== Arabidopsis thaliana At4g27720.1 (Major facilitator superfamily protein) [AT4G27720.1] ==

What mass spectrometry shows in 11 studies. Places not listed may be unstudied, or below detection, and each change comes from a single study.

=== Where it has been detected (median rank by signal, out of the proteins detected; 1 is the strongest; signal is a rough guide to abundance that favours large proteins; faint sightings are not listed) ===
• root [rank 1700 of 7300 (2 studies, 570 to 2800)]
• shoot [rank 2300 of 6000 (3 studies, 620 to 2400)]
• cultured cells [rank 2400 of 5100 (2 studies, 1500 to 3200)]
• leaf [rank 1700 of 2600 (1 study)]
• whole plant [rank 2300 of 4200 (2 studies, 1800 to 2700)]

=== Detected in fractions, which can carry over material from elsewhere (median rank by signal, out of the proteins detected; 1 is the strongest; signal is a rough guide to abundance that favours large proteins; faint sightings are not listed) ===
• chloroplasts [rank 580 of 3700 (1 study)]
• root, plasma membrane [rank 1000 of 4800 (1 study)]

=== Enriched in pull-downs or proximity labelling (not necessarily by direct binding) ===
• AHA-labelled click enrichment vs no-AHA control, in click-enriched newly synthesized proteins from Arabidopsis thaliana seedlings: 2.9× (n=4)